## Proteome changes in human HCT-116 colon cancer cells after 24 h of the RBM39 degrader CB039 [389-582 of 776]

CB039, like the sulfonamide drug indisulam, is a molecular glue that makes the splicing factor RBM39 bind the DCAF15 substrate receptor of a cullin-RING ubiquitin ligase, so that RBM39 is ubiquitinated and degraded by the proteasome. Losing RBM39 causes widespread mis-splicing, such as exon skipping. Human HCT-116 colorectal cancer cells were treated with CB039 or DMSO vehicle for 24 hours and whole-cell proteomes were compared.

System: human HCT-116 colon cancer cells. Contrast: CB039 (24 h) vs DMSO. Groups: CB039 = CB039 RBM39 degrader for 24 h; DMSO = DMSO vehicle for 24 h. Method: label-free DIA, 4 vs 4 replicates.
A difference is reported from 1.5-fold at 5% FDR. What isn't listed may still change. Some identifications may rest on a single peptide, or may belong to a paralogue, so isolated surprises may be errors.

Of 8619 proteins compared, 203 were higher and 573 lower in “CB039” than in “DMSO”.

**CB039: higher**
symbol	protein name	fold	consistent replicates
SLC35A3	UDP-N-acetylglucosamine transporter	1.5-fold	4/4
SRSF8	Serine/arginine-rich splicing factor 8	1.5-fold	4/4
HS6ST2	Heparan-sulfate 6-O-sulfotransferase 2	1.5-fold	4/4
GLCE	D-glucuronyl C5-epimerase	1.5-fold	4/4
MARCKS	Myristoylated alanine-rich C-kinase substrate	1.5-fold	4/4
NKTR	NK-tumor recognition protein	1.5-fold	4/4
ONECUT3	One cut domain family member 3	1.5-fold	4/4
SPCS1	Signal peptidase complex subunit 1	1.5-fold	4/4
ZNF711	Zinc finger protein 711	1.5-fold	4/4
SIRPA/SIRPB1	Tyrosine-protein phosphatase non-receptor type substrate 1	1.5-fold	4/4
ATP6AP2	Renin receptor	1.5-fold	4/4
EARS2	Nondiscriminating glutamyl-tRNA synthetase EARS2, mitochondrial	1.5-fold	4/4
HRAS	GTPase HRas	1.5-fold	4/4
ISCA1	Iron-sulfur cluster assembly 1 homolog, mitochondrial	1.5-fold	4/4
IMUP	Immortalization up-regulated protein	1.5-fold	4/4
SRSF4/SRSF5/SRSF6	Serine/arginine-rich splicing factor 4	1.5-fold	4/4
CDC7	Cell division cycle 7-related protein kinase	1.5-fold	4/4
RPL26L1	Ribosomal protein uL24-like	1.5-fold	4/4
ATXN7L3B	Ataxin-7-like protein 3B	1.5-fold	4/4
OCLN	Occludin	1.5-fold	4/4
PURB	Transcriptional regulator protein Pur-beta	1.5-fold	4/4
CBARP	Voltage-dependent calcium channel beta subunit-associated regulatory protein	1.5-fold	4/4

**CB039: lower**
gene	protein	fold	consistent replicates
PRPF40B	Pre-mRNA-processing factor 40 homolog B	1.9-fold	4/4
TFCP2L1	Transcription factor CP2-like protein 1	1.9-fold	4/4
RTN2	Reticulon-2	1.9-fold	4/4
CENPM	Centromere protein M	1.9-fold	4/4
SETD6	N-lysine methyltransferase SETD6	1.9-fold	4/4
NADK	NAD kinase	1.9-fold	4/4
CTNNAL1	Alpha-catulin	1.9-fold	4/4
PRODH	Proline dehydrogenase 1, mitochondrial	1.9-fold	3/3
LARGE2	Xylosyl- and glucuronyltransferase LARGE2	1.9-fold	4/4
MIS18BP1	Mis18-binding protein 1	1.9-fold	4/4
FEZ2	Fasciculation and elongation protein zeta-2	1.9-fold	2/2
SCARA3	Scavenger receptor class A member 3	1.9-fold	4/4
KATNIP	Katanin-interacting protein	1.9-fold	4/4
MTMR10	Myotubularin-related protein 10	1.9-fold	4/4
VWA1	von Willebrand factor A domain-containing protein 1	1.9-fold	4/4
SMUG1	Single-strand selective monofunctional uracil DNA glycosylase	1.9-fold	4/4
FBH1	F-box DNA helicase 1	1.9-fold	4/4
DCLRE1A	DNA cross-link repair 1A protein	1.9-fold	4/4
CORO1A	Coronin-1A	1.9-fold	4/4
ADGRF1	Adhesion G-protein coupled receptor F1	1.9-fold	2/2
RIF1	Telomere-associated protein RIF1	1.9-fold	4/4
GRB7	Growth factor receptor-bound protein 7	1.9-fold	4/4
NPRL3	GATOR1 complex protein NPRL3	1.9-fold	4/4
AP4B1	AP-4 complex subunit beta-1	1.9-fold	4/4
KCTD9	BTB/POZ domain-containing protein KCTD9	1.9-fold	4/4
ANKRD52	Serine/threonine-protein phosphatase 6 regulatory ankyrin repeat subunit C	1.9-fold	4/4
IFT80	Intraflagellar transport protein 80 homolog	1.9-fold	4/4
ZFYVE26	Zinc finger FYVE domain-containing protein 26	1.9-fold	4/4
GMIP	GEM-interacting protein	1.9-fold	4/4
SPATA33	Spermatogenesis-associated protein 33	1.9-fold	4/4
AMACR	Alpha-methylacyl-CoA racemase	1.9-fold	4/4
PREPL	Prolyl endopeptidase-like	1.9-fold	4/4
RPS6KC1	Ribosomal protein S6 kinase delta-1	1.9-fold	4/4
DMAC2	Distal membrane-arm assembly complex protein 2	1.9-fold	4/4
TOP2A	DNA topoisomerase 2-alpha	1.9-fold	4/4
OGT	UDP-N-acetylglucosamine--peptide N-acetylglucosaminyltransferase 110 kDa subunit	1.9-fold	4/4
WDSUB1	WD repeat, SAM and U-box domain-containing protein 1	1.9-fold	3/3
ZFYVE16	Zinc finger FYVE domain-containing protein 16	1.9-fold	4/4
SEC14L1	SEC14-like protein 1	1.9-fold	4/4
DAGLB	Diacylglycerol lipase-beta	1.9-fold	4/4
TBC1D22B	TBC1 domain family member 22B	1.9-fold	4/4
USP43	Ubiquitin carboxyl-terminal hydrolase 43	1.9-fold	3/3
LIAS	Lipoyl synthase, mitochondrial	1.9-fold	4/4
COQ4	Ubiquinone biosynthesis protein COQ4 homolog, mitochondrial	1.9-fold	4/4
FRYL	Protein furry homolog-like	1.9-fold	4/4
SLC6A6	Sodium- and chloride-dependent taurine transporter	1.9-fold	4/4
DNMT3B	DNA (cytosine-5)-methyltransferase 3B	1.8-fold	4/4
MAP3K6	Mitogen-activated protein kinase kinase kinase 6	1.8-fold	4/4
CCDC88C	Protein Daple	1.8-fold	4/4
STRADA	STE20-related kinase adapter protein alpha	1.8-fold	4/4
MOSPD2	Motile sperm domain-containing protein 2	1.8-fold	4/4
TTC39B	Tetratricopeptide repeat protein 39B	1.8-fold	4/4
TBC1D13	TBC1 domain family member 13	1.8-fold	4/4
IFT20	Intraflagellar transport protein 20 homolog	1.8-fold	2/2
FAM120B	Constitutive coactivator of peroxisome proliferator-activated receptor gamma	1.8-fold	4/4
VRK3	Serine/threonine-protein kinase VRK3	1.8-fold	4/4
PAN2	PAN2-PAN3 deadenylation complex catalytic subunit PAN2	1.8-fold	4/4
FAR2	Fatty acyl-CoA reductase 2	1.8-fold	4/4
EPAS1	Endothelial PAS domain-containing protein 1	1.8-fold	4/4
DMXL1	DmX-like protein 1	1.8-fold	4/4
MBTPS1	Membrane-bound transcription factor site-1 protease	1.8-fold	4/4
AZI2	5-azacytidine-induced protein 2	1.8-fold	4/4
CUL9	Cullin-9	1.8-fold	4/4
TARS2	Threonine--tRNA ligase, mitochondrial	1.8-fold	4/4
PAFAH2	Platelet-activating factor acetylhydrolase 2, cytoplasmic	1.8-fold	4/4
ZCCHC4	rRNA N(6)-adenosine-methyltransferase ZCCHC4	1.8-fold	4/4
SSBP4	Single-stranded DNA-binding protein 4	1.8-fold	4/4
SMIM8	Small integral membrane protein 8	1.8-fold	4/4
DESI2	Deubiquitinase DESI2	1.8-fold	4/4
GRB10	Growth factor receptor-bound protein 10	1.8-fold	4/4
FNIP1	Folliculin-interacting protein 1	1.8-fold	4/4
LRCH3	DISP complex protein LRCH3	1.8-fold	4/4
SENP5	Sentrin-specific protease 5	1.8-fold	4/4
FZD6	Frizzled-6	1.8-fold	4/4
POLA1	DNA polymerase alpha catalytic subunit	1.8-fold	4/4
RALGAPB	Ral GTPase-activating protein subunit beta	1.8-fold	4/4
CYP24A1	1,25-dihydroxyvitamin D(3) 24-hydroxylase, mitochondrial	1.8-fold	4/4
BBS10	BBSome complex assembly protein BBS10	1.8-fold	3/3
MMS22L	Protein MMS22-like	1.8-fold	4/4
SIMC1	SUMO-interacting motif-containing protein 1	1.8-fold	4/4
NEURL4	Neuralized-like protein 4	1.8-fold	4/4
TDRD7	Tudor domain-containing protein 7	1.8-fold	4/4
SLC35B3	Adenosine 3'-phospho 5'-phosphosulfate transporter 2	1.8-fold	4/4
INPPL1	Phosphatidylinositol 3,4,5-trisphosphate 5-phosphatase 2	1.8-fold	4/4
TXNDC11	Thioredoxin domain-containing protein 11	1.8-fold	4/4
RBM41	RNA-binding protein 41	1.8-fold	3/3
FAM98C	Protein FAM98C	1.8-fold	4/4
UBR2	E3 ubiquitin-protein ligase UBR2	1.8-fold	4/4
SLC43A3	Equilibrative nucleobase transporter 1	1.8-fold	4/4
DSN1	Kinetochore-associated protein DSN1 homolog	1.8-fold	4/4
TRIM27	Zinc finger protein RFP	1.8-fold	4/4
FANCL	E3 ubiquitin-protein ligase FANCL	1.8-fold	4/4
NAA40	N-alpha-acetyltransferase 40	1.8-fold	4/4
POLH	DNA polymerase eta	1.8-fold	2/2
WDFY3	WD repeat and FYVE domain-containing protein 3	1.8-fold	4/4
YJU2B	Probable splicing factor YJU2B	1.8-fold	4/4
RSAD1	Radical S-adenosyl methionine domain-containing protein 1, mitochondrial	1.8-fold	4/4
ANAPC7	Anaphase-promoting complex subunit 7	1.8-fold	4/4
PCMTD2	Protein-L-isoaspartate O-methyltransferase domain-containing protein 2	1.7-fold	4/4
ARHGEF39	Rho guanine nucleotide exchange factor 39	1.7-fold	2/2
SPICE1	Spindle and centriole-associated protein 1	1.7-fold	4/4
CEP350	Centrosome-associated protein 350	1.7-fold	4/4
INPP5F	Phosphatidylinositide phosphatase SAC2	1.7-fold	4/4
G2E3	G2/M phase-specific E3 ubiquitin-protein ligase	1.7-fold	4/4
HPS5	BLOC-2 complex member HPS5	1.7-fold	4/4
ZBTB8OS	Protein archease	1.7-fold	4/4
N4BP2L2	NEDD4-binding protein 2-like 2	1.7-fold	4/4
HAS1	Hyaluronan synthase 1	1.7-fold	4/4
ANKRD22	Ankyrin repeat domain-containing protein 22	1.7-fold	4/4
AP5S1	AP-5 complex subunit sigma-1	1.7-fold	4/4
USP34	Ubiquitin carboxyl-terminal hydrolase 34	1.7-fold	4/4
ANKRD46	Ankyrin repeat domain-containing protein 46	1.7-fold	4/4
CCDC77	Coiled-coil domain-containing protein 77	1.7-fold	4/4
TCF3	Transcription factor E2-alpha	1.7-fold	4/4
GPCPD1	Glycerophosphocholine phosphodiesterase GPCPD1	1.7-fold	4/4
CENPQ	Centromere protein Q	1.7-fold	4/4
NBEAL2	Neurobeachin-like protein 2	1.7-fold	4/4
PYROXD1	Pyridine nucleotide-disulfide oxidoreductase domain-containing protein 1	1.7-fold	4/4
POLI	DNA polymerase iota	1.7-fold	4/4
CABIN1	Calcineurin-binding protein cabin-1	1.7-fold	4/4
WDR59	GATOR2 complex protein WDR59	1.7-fold	4/4
RBL1	Retinoblastoma-like protein 1	1.7-fold	4/4
CLSPN	Claspin	1.7-fold	4/4
CIB1	Calcium and integrin-binding protein 1	1.7-fold	4/4
CHST7	Carbohydrate sulfotransferase 7	1.7-fold	4/4
BBS7	BBSome complex member BBS7	1.7-fold	4/4
OGG1	N-glycosylase/DNA lyase	1.7-fold	4/4
TFAP2A	Transcription factor AP-2-alpha	1.7-fold	4/4
TTC21B	Tetratricopeptide repeat protein 21B	1.7-fold	4/4
FANCD2	Fanconi anemia group D2 protein	1.7-fold	4/4
IFT56	Intraflagellar transport protein 56	1.7-fold	4/4
DGKQ	Diacylglycerol kinase theta	1.7-fold	4/4
RAPGEF1	Rap guanine nucleotide exchange factor 1	1.7-fold	4/4
H1-2	Histone H1.2	1.7-fold	4/4
PRR14L	Protein PRR14L	1.7-fold	4/4
CDK10	Cyclin-dependent kinase 10	1.7-fold	4/4
HMG20B	SWI/SNF-related matrix-associated actin-dependent regulator of chromatin subfamily E member 1-related	1.7-fold	4/4
KIF2A	Kinesin-like protein KIF2A	1.7-fold	4/4
ABCB6	ATP-binding cassette sub-family B member 6	1.7-fold	4/4
TJP3	Tight junction protein ZO-3	1.7-fold	4/4
TRMT61B	tRNA (adenine(58)-N(1))-methyltransferase, mitochondrial	1.7-fold	4/4
FLOT1	Flotillin-1	1.7-fold	4/4
ARL5B	ADP-ribosylation factor-like protein 5B	1.7-fold	4/4
ARAP1	Arf-GAP with Rho-GAP domain, ANK repeat and PH domain-containing protein 1	1.7-fold	4/4
YDJC	Carbohydrate deacetylase	1.7-fold	4/4
CCNDBP1	Cyclin-D1-binding protein 1	1.7-fold	4/4
EEF2K	Eukaryotic elongation factor 2 kinase	1.7-fold	4/4
SHPRH	E3 ubiquitin-protein ligase SHPRH	1.7-fold	4/4
NCAPD3	Condensin-2 complex subunit D3	1.7-fold	4/4
HERC1	Probable E3 ubiquitin-protein ligase HERC1	1.7-fold	4/4
AMDHD1	Probable imidazolonepropionase	1.7-fold	4/4
PALM3	Paralemmin-3	1.7-fold	4/4
GTF2H1	General transcription factor IIH subunit 1	1.7-fold	4/4
ECT2	Protein ECT2	1.7-fold	4/4
KDM4C	Lysine-specific demethylase 4C	1.7-fold	4/4
KLHL22	Kelch-like protein 22	1.7-fold	4/4
ADCY3	Adenylate cyclase type 3	1.7-fold	4/4
NARF	Nuclear prelamin A recognition factor	1.7-fold	4/4
TRADD	Tumor necrosis factor receptor type 1-associated DEATH domain protein	1.7-fold	4/4
NSMAF	Protein FAN	1.7-fold	4/4
RECQL4	ATP-dependent DNA helicase Q4	1.7-fold	4/4
DMXL2	DmX-like protein 2	1.7-fold	4/4
RUFY2	RUN and FYVE domain-containing protein 2	1.7-fold	4/4
NFX1	Transcriptional repressor NF-X1	1.7-fold	4/4
APOL2	Apolipoprotein L2	1.7-fold	4/4
USP8	Ubiquitin carboxyl-terminal hydrolase 8	1.6-fold	4/4
PHKA2	Phosphorylase b kinase regulatory subunit alpha, liver isoform	1.6-fold	4/4
HELB	DNA helicase B	1.6-fold	4/4
ZNF451	E3 SUMO-protein ligase ZNF451	1.6-fold	4/4
NEIL1	Endonuclease 8-like 1	1.6-fold	4/4
PJA2	E3 ubiquitin-protein ligase Praja-2	1.6-fold	4/4
KCNAB2	Voltage-gated potassium channel subunit beta-2	1.6-fold	4/4